argininosuccinate synthase (EC 6.3.4.5) (Citrulline--aspartate ligase) (BT_3760), Bacteroides thetaiotaomicron

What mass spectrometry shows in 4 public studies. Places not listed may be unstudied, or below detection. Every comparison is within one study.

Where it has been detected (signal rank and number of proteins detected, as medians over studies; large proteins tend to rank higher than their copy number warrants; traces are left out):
cultured cells — #300 of 1900 (4 studies, 170 to 540)
cultured cells (Bacteroides thetaiotaomicron with Agathobacter rectalis) — #530 of 2000 (1 study)

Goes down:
Bacteroides thetaiotaomicron VPI-5482 cultures in minimal medium | egg-white protein vs glucose as sole carbon source | 2-fold (n=3)
Bacteroides thetaiotaomicron VPI-5482 cultures in minimal medium | mucin vs glucose as sole carbon source | 2.9-fold (n=3)
Bacteroides thetaiotaomicron VPI-5482 cultures in minimal medium | soy protein vs glucose as sole carbon source | 2.3-fold (n=3)
Bacteroides thetaiotaomicron VPI-5482 cultures in minimal medium | yeast protein vs glucose as sole carbon source | 2.3-fold (n=3)
whole cells of Bacteroides thetaiotaomicron VPI-5482 | rokA (glucokinase) deletion vs wild type | 1.5-fold (n=5)
whole cells of Bacteroides thetaiotaomicron VPI-5482 | rokA deletion in ppGpp0 background vs ppGpp0 alone | 1.9-fold (n=6)